Title: Equus caballus FBN1 – Fibrillin 1 [F7CKI7]

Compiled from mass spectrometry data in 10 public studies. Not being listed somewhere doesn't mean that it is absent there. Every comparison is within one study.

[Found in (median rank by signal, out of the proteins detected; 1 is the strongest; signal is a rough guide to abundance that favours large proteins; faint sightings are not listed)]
• dental pulp — #10 of 880 (1 study)
• myofibroblasts — #53 of 3200 (1 study)
• deep digital flexor tendon — #97 of 3900 (1 study)
• superficial digital flexor tendon — #110 of 4600 (1 study)
• common digital extensor tendon — #120 of 3800 (1 study)
• blood serum — #19 of 66 (1 study)
• articular cartilage — #150 of 3000 (1 study)
• left atrium — #210 of 3100 (3 studies, 140 to 440)
• left ventricle — #320 of 3600 (2 studies, 210 to 440)
• right ventricle — #490 of 4600 (1 study)
• right atrium — #480 of 3900 (2 studies, 240 to 720)
• endometrium — #890 of 2000 (1 study)

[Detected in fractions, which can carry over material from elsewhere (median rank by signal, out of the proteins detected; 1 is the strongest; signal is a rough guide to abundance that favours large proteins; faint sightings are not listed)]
• myofibroblasts, culture medium — #10 of 610 (1 study)
• co-culture, culture medium — #12 of 600 (1 study)
• superficial digital flexor tendon, interfascicular matrix — #14 of 370 (1 study)
• superficial digital flexor tendon, fascicles — #63 of 230 (1 study)